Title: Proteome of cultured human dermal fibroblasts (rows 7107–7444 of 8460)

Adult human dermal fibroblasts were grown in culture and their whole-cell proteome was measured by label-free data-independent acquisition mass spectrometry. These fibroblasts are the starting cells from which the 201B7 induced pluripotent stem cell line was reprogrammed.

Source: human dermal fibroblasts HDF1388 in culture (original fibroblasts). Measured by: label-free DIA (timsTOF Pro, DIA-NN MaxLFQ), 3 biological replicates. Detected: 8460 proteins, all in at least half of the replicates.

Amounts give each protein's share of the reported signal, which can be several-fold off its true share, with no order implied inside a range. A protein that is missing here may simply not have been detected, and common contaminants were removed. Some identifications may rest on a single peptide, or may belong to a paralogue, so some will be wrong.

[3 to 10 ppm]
gene,accession,protein name
ABHD17B,Q5VST6,Alpha/beta hydrolase domain-containing protein 17B
ABRAXAS1,Q6UWZ7,BRCA1-A complex subunit Abraxas 1
ACKR3,P25106,Atypical chemokine receptor 3
ADAM12,O43184,Disintegrin and metalloproteinase domain-containing protein 12
ADARB1,P78563,Double-stranded RNA-specific editase 1
AFG1L,Q8WV93,AFG1-like ATPase
AIF1L,Q9BQI0,Allograft inflammatory factor 1-like
AKAP1,Q92667,"A-kinase anchor protein 1, mitochondrial"
ALKBH8,Q96BT7,tRNA (carboxymethyluridine(34)-5-O)-methyltransferase ALKBH8
ALPL,P05186,"Alkaline phosphatase, tissue-nonspecific isozyme"
AMOTL1,Q8IY63,Angiomotin-like protein 1
AOC1,P19801,Diamine oxidase [copper-containing]
APBB2,Q92870,Amyloid beta precursor protein binding family B member 2
APOBEC3F,Q8IUX4,DNA dC->dU-editing enzyme APOBEC-3F
APOBEC3G,Q9HC16,DNA dC->dU-editing enzyme APOBEC-3G
ARL10,Q8N8L6,ADP-ribosylation factor-like protein 10
ARRDC1,Q8N5I2,Arrestin domain-containing protein 1
ATF2,P15336,Cyclic AMP-dependent transcription factor ATF-2
ATF7,P17544,Cyclic AMP-dependent transcription factor ATF-7
ATG4C,Q96DT6,Cysteine protease ATG4C
ATP13A2,Q9NQ11,Polyamine-transporting ATPase 13A2
ATXN1L,P0C7T5,Ataxin-1-like
AURKA,O14965,Aurora kinase A
AURKAIP1,Q9NWT8,Small ribosomal subunit protein mS38
B3GALT6,Q96L58,"Beta-1,3-galactosyltransferase 6"
BCL2L12,Q9HB09,Bcl-2-like protein 12
BMAL1,O00327,Basic helix-loop-helix ARNT-like protein 1
BMP1,P13497,Bone morphogenetic protein 1
BOC,Q9BWV1,Brother of CDO
BRD9,Q9H8M2,Bromodomain-containing protein 9
BRMS1L,Q5PSV4,Breast cancer metastasis-suppressor 1-like protein
BRWD1,Q9NSI6,Bromodomain and WD repeat-containing protein 1
BTBD2,Q9BX70,BTB/POZ domain-containing protein 2
BTF3L4,Q96K17,Transcription factor BTF3 homolog 4
C2,P06681,Complement C2
C3orf18,Q9UK00,Uncharacterized protein C3orf18
C8orf48,Q96LL4,Uncharacterized protein C8orf48
CACNA1C,Q13936,Voltage-dependent L-type calcium channel subunit alpha-1C
CAMSAP1,Q5T5Y3,Calmodulin-regulated spectrin-associated protein 1
CARD6,Q9BX69,Caspase recruitment domain-containing protein 6
CASP10,Q92851,Caspase-10
CCDC32,Q9BV29,Coiled-coil domain-containing protein 32
CCNB1,P14635,G2/mitotic-specific cyclin-B1
CD40,P25942,Tumor necrosis factor receptor superfamily member 5
CD58,P19256,Lymphocyte function-associated antigen 3
CDR2,Q01850,Cerebellar degeneration-related protein 2
CENPC,Q03188,Centromere protein C
CEP350,Q5VT06,Centrosome-associated protein 350
CEP63,Q96MT8,Centrosomal protein of 63 kDa
CEP68,Q76N32,Centrosomal protein of 68 kDa
CHD8,Q9HCK8,Chromodomain-helicase-DNA-binding protein 8
CHEK1,O14757,Serine/threonine-protein kinase Chk1
CHEK2,O96017,Serine/threonine-protein kinase Chk2
CHRM4,P08173,Muscarinic acetylcholine receptor M4
CHSY1,Q86X52,Chondroitin sulfate synthase 1
CIAO2A,Q9H5X1,Cytosolic iron-sulfur assembly component 2A
CLDN12,P56749,Claudin-12
CMIP,Q8IY22,C-Maf-inducing protein
CNIH3,Q8TBE1,Protein cornichon homolog 3
COL11A2,P13942,Collagen alpha-2(XI) chain
COL6A6,A6NMZ7,Collagen alpha-6(VI) chain
COL7A1,Q02388,Collagen alpha-1(VII) chain
COQ10A,Q96MF6,"Coenzyme Q-binding protein COQ10 homolog A, mitochondrial"
COQ7,Q99807,"NADPH-dependent 3-demethoxyubiquinone 3-hydroxylase, mitochondrial"
COQ8B,Q96D53,"Atypical kinase COQ8B, mitochondrial"
COX15,Q7KZN9,Heme A synthase COX15
CRPPA,A4D126,D-ribitol-5-phosphate cytidylyltransferase
CSF2RB,P32927,Cytokine receptor common subunit beta
CTDSPL2,Q05D32,CTD small phosphatase-like protein 2
DCAF11,Q8TEB1,DDB1- and CUL4-associated factor 11
DDHD1,Q8NEL9,Phospholipase DDHD1
DDX59,Q5T1V6,Probable ATP-dependent RNA helicase DDX59
DDX60,Q8IY21,Probable ATP-dependent RNA helicase DDX60
DEPDC7,Q96QD5,DEP domain-containing protein 7
DHDDS,Q86SQ9,Dehydrodolichyl diphosphate synthase complex subunit DHDDS
DKK3,Q9UBP4,Dickkopf-related protein 3
DMXL2,Q8TDJ6,DmX-like protein 2
DNAAF1,Q8NEP3,Dynein axonemal assembly factor 1
DNAJA4,Q8WW22,DnaJ homolog subfamily A member 4
DPF3,Q92784,Zinc finger protein DPF3
DPH2,Q9BQC3,2-(3-amino-3-carboxypropyl)histidine synthase subunit 2
DPYSL4,O14531,Dihydropyrimidinase-related protein 4
DSG2,Q14126,Desmoglein-2
DTX2,Q86UW9,Probable E3 ubiquitin-protein ligase DTX2
DTX3,Q8N9I9,Probable E3 ubiquitin-protein ligase DTX3
DUSP10,Q9Y6W6,Dual specificity protein phosphatase 10
DXO,O77932,Decapping and exoribonuclease protein
EHMT1,Q9H9B1,Histone-lysine N-methyltransferase EHMT1
EIF4EBP2,Q13542,Eukaryotic translation initiation factor 4E-binding protein 2
ELL,P55199,RNA polymerase II elongation factor ELL
EMSY,Q7Z589,BRCA2-interacting transcriptional repressor EMSY
EP300,Q09472,Histone acetyltransferase p300
ERBB2,P04626,Receptor tyrosine-protein kinase erbB-2
ERBB3,P21860,Receptor tyrosine-protein kinase erbB-3
ERICH1,Q86X53,Glutamate-rich protein 1
ETFRF1,Q6IPR1,Electron transfer flavoprotein regulatory factor 1
FAM107B,Q9H098,Protein FAM107B
FASTKD1,Q53R41,"FAST kinase domain-containing protein 1, mitochondrial"
FBLN7,Q53RD9,Fibulin-7
FBXL17,Q9UF56,F-box/LRR-repeat protein 17
FBXL21P,Q9UKT6,Putative F-box/LRR-repeat protein 21
FBXO28,Q9NVF7,F-box only protein 28
FCF1,Q9Y324,rRNA-processing protein FCF1 homolog
FEZ1,Q99689,Fasciculation and elongation protein zeta-1
FGD1,P98174,"FYVE, RhoGEF and PH domain-containing protein 1"
FMNL1,O95466,Formin-like protein 1
FOXO3,O43524,Forkhead box protein O3
FPR3,P25089,N-formyl peptide receptor 3
FRA10AC1,Q70Z53,Protein FRA10AC1
FRS2,Q8WU20,Fibroblast growth factor receptor substrate 2
FXYD1,O00168,Phospholemman
GAB1,Q13480,GRB2-associated-binding protein 1
GAL3ST4,Q96RP7,Galactose-3-O-sulfotransferase 4
GDPD1,Q8N9F7,Lysophospholipase D GDPD1
GDPGP1,Q6ZNW5,GDP-D-glucose phosphorylase 1
GEMIN8,Q9NWZ8,Gem-associated protein 8
GGNBP2,Q9H3C7,Gametogenetin-binding protein 2
GINS2,Q9Y248,DNA replication complex GINS protein PSF2
GMEB2,Q9UKD1,Glucocorticoid modulatory element-binding protein 2
GNG4,P50150,Guanine nucleotide-binding protein G(I)/G(S)/G(O) subunit gamma-4
GORAB,Q5T7V8,RAB6-interacting golgin
GPS2,Q13227,G protein pathway suppressor 2
GPX3,P22352,Glutathione peroxidase 3
GRAMD4,Q6IC98,GRAM domain-containing protein 4
GTPBP8,Q8N3Z3,GTP-binding protein 8
GUCD1,Q96NT3,Protein GUCD1
GUCY1B1,Q02153,Guanylate cyclase soluble subunit beta-1
HDAC10,Q969S8,Polyamine deacetylase HDAC10
HELLS,Q9NRZ9,Lymphoid-specific helicase
HERPUD2,Q9BSE4,Homocysteine-responsive endoplasmic reticulum-resident ubiquitin-like domain member 2 protein
HM13,Q8TCT9,Signal peptide peptidase
HVCN1,Q96D96,Voltage-gated hydrogen channel 1
HYAL2,Q12891,Hyaluronidase-2
IFNGR1,P15260,Interferon gamma receptor 1
IFRD1,O00458,Interferon-related developmental regulator 1
IFT70A,Q86WT1,Intraflagellar transport protein 70A
IL13RA2,Q14627,Interleukin-13 receptor subunit alpha-2
IL18,Q14116,Interleukin-18
IQCA1L,A6NCM1,IQ and AAA domain-containing protein 1-like
ITGB8,P26012,Integrin beta-8
ITLN1,Q8WWA0,Intelectin-1
JADE2,Q9NQC1,E3 ubiquitin-protein ligase Jade-2
JAM2,P57087,Junctional adhesion molecule B
JAZF1,Q86VZ6,Juxtaposed with another zinc finger protein 1
KANSL1,Q7Z3B3,KAT8 regulatory NSL complex subunit 1
KAT5,Q92993,Histone acetyltransferase KAT5
KBTBD11,O94819,Kelch repeat and BTB domain-containing protein 11
KCNC1,P48547,Voltage-gated potassium channel KCNC1
KCNG2,Q9UJ96,Voltage-gated potassium channel regulatory subunit KCNG2
KCNK1,O00180,Potassium channel subfamily K member 1
KCTD18,Q6PI47,BTB/POZ domain-containing protein KCTD18
KDM4B,O94953,Lysine-specific demethylase 4B
KDM5B,Q9UGL1,Lysine-specific demethylase 5B
KIF1A,Q12756,Kinesin-like protein KIF1A
KIN,O60870,DNA/RNA-binding protein KIN17
KLHL11,Q9NVR0,Kelch-like protein 11
KLHL12,Q53G59,Kelch-like protein 12
KMT2D,O14686,Histone-lysine N-methyltransferase 2D
KNDC1,Q76NI1,Kinase non-catalytic C-lobe domain-containing protein 1
L3MBTL1,Q9Y468,Lethal(3)malignant brain tumor-like protein 1
LATS1,O95835,Serine/threonine-protein kinase LATS1
LIMK2,P53671,LIM domain kinase 2
LPIN2,Q92539,Phosphatidate phosphatase LPIN2
LRRC28,Q86X40,Leucine-rich repeat-containing protein 28
LRRC42,Q9Y546,Leucine-rich repeat-containing protein 42
LRRC8C,Q8TDW0,Volume-regulated anion channel subunit LRRC8C
LRWD1,Q9UFC0,Leucine-rich repeat and WD repeat-containing protein 1
LYN,P07948,Tyrosine-protein kinase Lyn
LYRM2,Q9NU23,LYR motif-containing protein 2
MBD4,O95243,Methyl-CpG-binding domain protein 4
MED13,Q9UHV7,Mediator of RNA polymerase II transcription subunit 13
MED26,O95402,Mediator of RNA polymerase II transcription subunit 26
MED31,Q9Y3C7,Mediator of RNA polymerase II transcription subunit 31
MMP15,P51511,Matrix metalloproteinase-15
MPHOSPH6,Q99547,M-phase phosphoprotein 6
MRM1,Q6IN84,"rRNA methyltransferase 1, mitochondrial"
MSL1,Q68DK7,Male-specific lethal 1 homolog
MSR1,P21757,Macrophage scavenger receptor types I and II
MT1X,P80297,Metallothionein-1X
MTFR1,Q15390,Mitochondrial fission regulator 1
MTG1,Q9BT17,Mitochondrial ribosome-associated GTPase 1
MVB12B,Q9H7P6,Multivesicular body subunit 12B
MYEF2,Q9P2K5,Myelin expression factor 2
MYEOV,Q96EZ4,Myeloma-overexpressed gene protein
MYO15A,Q9UKN7,Unconventional myosin-XV
MYORG,Q6NSJ0,Myogenesis-regulating glycosidase
NACA2,Q9H009,Nascent polypeptide-associated complex subunit alpha-2
NDUFA1,O15239,NADH dehydrogenase [ubiquinone] 1 alpha subcomplex subunit 1
NDUFB2,O95178,"NADH dehydrogenase [ubiquinone] 1 beta subcomplex subunit 2, mitochondrial"
NEK3,P51956,Serine/threonine-protein kinase Nek3
NFATC2,Q13469,"Nuclear factor of activated T-cells, cytoplasmic 2"
NIPAL2,Q9H841,NIPA-like protein 2
NLRP1,Q9C000,"NACHT, LRR and PYD domains-containing protein 1"
NOA1,Q8NC60,Nitric oxide-associated protein 1
NR2C1,P13056,Nuclear receptor subfamily 2 group C member 1
NRG1,Q02297,"Pro-neuregulin-1, membrane-bound isoform"
NRG2,O14511,"Pro-neuregulin-2, membrane-bound isoform"
NSMCE1,Q8WV22,Non-structural maintenance of chromosomes element 1 homolog
NSMCE3,Q96MG7,Non-structural maintenance of chromosomes element 3 homolog
NSRP1,Q9H0G5,Nuclear speckle splicing regulatory protein 1
NXT1,Q9UKK6,NTF2-related export protein 1
OGFOD2,Q6N063,2-oxoglutarate and iron-dependent oxygenase domain-containing protein 2
OLFML1,Q6UWY5,Olfactomedin-like protein 1
OPTN,Q96CV9,Optineurin
OSBP2,Q969R2,Oxysterol-binding protein 2
OSBPL6,Q9BZF3,Oxysterol-binding protein-related protein 6
OSR1,Q8TAX0,Protein odd-skipped-related 1
PAPOLG,Q9BWT3,Poly(A) polymerase gamma
PCBP4,P57723,Poly(rC)-binding protein 4
PCDHGB3,Q9Y5G1,Protocadherin gamma-B3
PCTP,Q9UKL6,Phosphatidylcholine transfer protein
PEX26,Q7Z412,Peroxisome assembly protein 26
PFKFB3,Q16875,"6-phosphofructo-2-kinase/fructose-2,6-bisphosphatase 3"
PGAP6,Q9HCN3,Post-GPI attachment to proteins factor 6
PIGN,O95427,GPI ethanolamine phosphate transferase 1
PIGR,P01833,Polymeric immunoglobulin receptor
PLCL2,Q9UPR0,Inactive phospholipase C-like protein 2
PLPP1,O14494,Phospholipid phosphatase 1
PMF1,Q6P1K2,Polyamine-modulated factor 1
PNPLA2,Q96AD5,Patatin-like phospholipase domain-containing protein 2
PNPLA7,Q6ZV29,Patatin-like phospholipase domain-containing protein 7
POLB,P06746,DNA polymerase beta
POLI,Q9UNA4,DNA polymerase iota
PPP4R3B,Q5MIZ7,Serine/threonine-protein phosphatase 4 regulatory subunit 3B
PPTC7,Q8NI37,Protein phosphatase PTC7 homolog
PRAM1,Q96QH2,PML-RARA-regulated adapter molecule 1
PRC1,O43663,Protein regulator of cytokinesis 1
PREX1,Q8TCU6,"Phosphatidylinositol 3,4,5-trisphosphate-dependent Rac exchanger 1 protein"
PRR14L,Q5THK1,Protein PRR14L
PRR22,Q8IZ63,Proline-rich protein 22
PRRT1,Q99946,Proline-rich transmembrane protein 1
PTOV1,Q86YD1,Prostate tumor-overexpressed gene 1 protein
PYROXD1,Q8WU10,Pyridine nucleotide-disulfide oxidoreductase domain-containing protein 1
QPCT,Q16769,Glutaminyl-peptide cyclotransferase
QRSL1,Q9H0R6,"Glutamyl-tRNA(Gln) amidotransferase subunit A, mitochondrial"
RAET1E,Q8TD07,Retinoic acid early transcript 1E
RAI1,Q7Z5J4,Retinoic acid-induced protein 1
RBIS,Q8N0T1,Ribosomal biogenesis factor
RBM4B,Q9BQ04,RNA-binding protein 4B
RCBTB2,O95199,RCC1 and BTB domain-containing protein 2
RETREG1,Q9H6L5,Reticulophagy regulator 1
REV3L,O60673,DNA polymerase zeta catalytic subunit
RFPL4AL1,F8VTS6,Ret finger protein-like 4A-like protein 1
RGS20,O76081,Regulator of G-protein signaling 20
RNASE4,P34096,Ribonuclease 4
RNASEH2B,Q5TBB1,Ribonuclease H2 subunit B
RNF149,Q8NC42,E3 ubiquitin-protein ligase RNF149
RNF8,O76064,E3 ubiquitin-protein ligase RNF8
RNLS,Q5VYX0,Renalase
RPAP2,Q8IXW5,Putative RNA polymerase II subunit B1 CTD phosphatase RPAP2
RPS6KB2,Q9UBS0,Ribosomal protein S6 kinase beta-2
RPUSD3,Q6P087,Mitochondrial mRNA pseudouridine synthase RPUSD3
RSBN1,Q5VWQ0,Lysine-specific demethylase 9
RUNX1,Q01196,Runt-related transcription factor 1
SAMD1,Q6SPF0,Sterile alpha motif domain-containing protein 1
SAMD15,Q9P1V8,Sterile alpha motif domain-containing protein 15
SCARA3,Q6AZY7,Scavenger receptor class A member 3
SCIN,Q9Y6U3,Scinderin
SDE2,Q6IQ49,Splicing regulator SDE2
SEPTIN5,Q99719,Septin-5
SERAC1,Q96JX3,Protein SERAC1
SERPINI1,Q99574,Neuroserpin
SESN3,P58005,Sestrin-3
SGO2,Q562F6,Shugoshin 2
SH3BP5,O60239,SH3 domain-binding protein 5
SLC30A5,Q8TAD4,Proton-coupled zinc antiporter SLC30A5
SLC35E2B,P0CK96,Solute carrier family 35 member E2B
SLC46A1,Q96NT5,Proton-coupled folate transporter
SLC66A2,Q8N2U9,Solute carrier family 66 member 2
SLC6A6,P31641,Sodium- and chloride-dependent taurine transporter
SLC9A6,Q92581,Sodium/hydrogen exchanger 6
SMARCD3,Q6STE5,SWI/SNF-related matrix-associated actin-dependent regulator of chromatin subfamily D member 3
SNAP47,Q5SQN1,Synaptosomal-associated protein 47
SNAPC5,O75971,snRNA-activating protein complex subunit 5
SPAG1,Q07617,Sperm-associated antigen 1
SPC25,Q9HBM1,Kinetochore protein Spc25
SPTLC3,Q9NUV7,Serine palmitoyltransferase 3
SRRD,Q9UH36,SRR1-like protein
SSNA1,O43805,Microtubule nucleation factor SSNA1
ST6GALNAC6,Q969X2,"Alpha-N-acetylgalactosaminide alpha-2,6-sialyltransferase 6"
STARD3,Q14849,StAR-related lipid transfer protein 3
STIM2,Q9P246,Stromal interaction molecule 2
STN1,Q9H668,CST complex subunit STN1
STXBP2,Q15833,Syntaxin-binding protein 2
SVIP,Q8NHG7,Small VCP/p97-interacting protein
SYNGR2,O43760,Synaptogyrin-2
TAB3,Q8N5C8,TGF-beta-activated kinase 1 and MAP3K7-binding protein 3
TADA1,Q96BN2,Transcriptional adapter 1
TAF1L,Q8IZX4,Transcription initiation factor TFIID subunit 1-like
TAF9,Q16594,Transcription initiation factor TFIID subunit 9
TARBP1,Q13395,tRNA (guanosine(18)-2'-O)-methyltransferase TARBP1
TASOR2,Q5VWN6,Protein TASOR 2
TBC1D22B,Q9NU19,TBC1 domain family member 22B
TBX18,O95935,T-box transcription factor TBX18
TENM2,Q9NT68,Teneurin-2
THAP12,O43422,52 kDa repressor of the inhibitor of the protein kinase
THBS3,P49746,Thrombospondin-3
TINF2,Q9BSI4,TERF1-interacting nuclear factor 2
TJP3,O95049,Tight junction protein ZO-3
TMEM129,A0AVI4,E3 ubiquitin-protein ligase TM129
TMEM223,A0PJW6,Transmembrane protein 223
TMEM50A,O95807,Transmembrane protein 50A
TMEM94,Q12767,Transmembrane protein 94
TMOD1,P28289,Tropomodulin-1
TMTC1,Q8IUR5,Protein O-mannosyl-transferase TMTC1
TNIP1,Q15025,TNFAIP3-interacting protein 1
TOP3A,Q13472,DNA topoisomerase 3-alpha
TPPP3,Q9BW30,Tubulin polymerization-promoting protein family member 3
TRAF3IP2,O43734,E3 ubiquitin ligase TRAF3IP2
TRAV30,A0A087WSZ9,T cell receptor alpha variable 30
TRDMT1,O14717,tRNA (cytosine(38)-C(5))-methyltransferase
TRMU,O75648,Mitochondrial tRNA-specific 2-thiouridylase 1
TSHZ3,Q63HK5,Teashirt homolog 3
TSKU,Q8WUA8,Tsukushi
TSPAN14,Q8NG11,Tetraspanin-14
TTC39B,Q5VTQ0,Tetratricopeptide repeat protein 39B
TUSC2,O75896,Tumor suppressor candidate 2
TUT1,Q9H6E5,Speckle targeted PIP5K1A-regulated poly(A) polymerase
TYK2,P29597,Non-receptor tyrosine-protein kinase TYK2
UBTD2,Q8WUN7,Ubiquitin domain-containing protein 2
UCK1,Q9HA47,Uridine-cytidine kinase 1
UHMK1,Q8TAS1,Serine/threonine-protein kinase Kist
UIMC1,Q96RL1,BRCA1-A complex subunit RAP80
UNK,Q9C0B0,RING finger protein unkempt homolog
UNKL,Q9H9P5,Putative E3 ubiquitin-protein ligase UNKL
VCPKMT,Q9H867,Protein N-lysine methyltransferase METTL21D
VLDLR,P98155,Very low-density lipoprotein receptor
WIPF3,A6NGB9,WAS/WASL-interacting protein family member 3
YAE1,Q9NRH1,Protein YAE1 homolog
ZBTB21,Q9ULJ3,Zinc finger and BTB domain-containing protein 21
ZCWPW1,Q9H0M4,Zinc finger CW-type PWWP domain protein 1
ZDHHC18,Q9NUE0,Palmitoyltransferase ZDHHC18
ZDHHC3,Q9NYG2,Palmitoyltransferase ZDHHC3
ZMYM3,Q14202,Zinc finger MYM-type protein 3
ZNF114,Q8NC26,Zinc finger protein 114
ZNF629,Q9UEG4,Zinc finger protein 629
ZNF655,Q8N720,Zinc finger protein 655
ZSWIM7,Q19AV6,Zinc finger SWIM domain-containing protein 7